# LOC100800753 – Uroporphyrinogen decarboxylase in Glycine max

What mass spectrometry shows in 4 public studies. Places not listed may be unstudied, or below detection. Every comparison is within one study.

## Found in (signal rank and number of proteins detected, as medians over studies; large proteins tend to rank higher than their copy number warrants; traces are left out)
leaf (Glycine max with Tetranychus urticae); rank 310 of 840 (1 study)
leaf; rank 500 of 1800 (4 studies, 450 to 640)

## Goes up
leaves of soybean plants (Glycine max) | Tetranychus urticae infestation (21 days) vs not infested | quantified only in infested 21 days (n=3)